== DAL1 Allantoinase in Saccharomyces cerevisiae [P32375] ==

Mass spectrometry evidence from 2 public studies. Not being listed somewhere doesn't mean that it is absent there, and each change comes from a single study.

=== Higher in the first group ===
- Saccharomyces cerevisiae chemostat cultures at dilution rate 0.2 per hour | nitrogen limitation (C/N 30) vs carbon limitation | 37-fold (n=2)
- Saccharomyces cerevisiae chemostat cultures at dilution rate 0.2 per hour | nitrogen limitation (C/N 50) vs carbon limitation | 47-fold (n=2)
- Saccharomyces cerevisiae chemostat cultures at dilution rate 0.2 per hour | nitrogen limitation (C/N 115) vs carbon limitation | 44-fold (n=2)

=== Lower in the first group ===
- Saccharomyces cerevisiae BY4741 yeast cells | spe1 deletion vs wild type, both under 6 h nitrogen starvation | quantified only in wild type (n=4)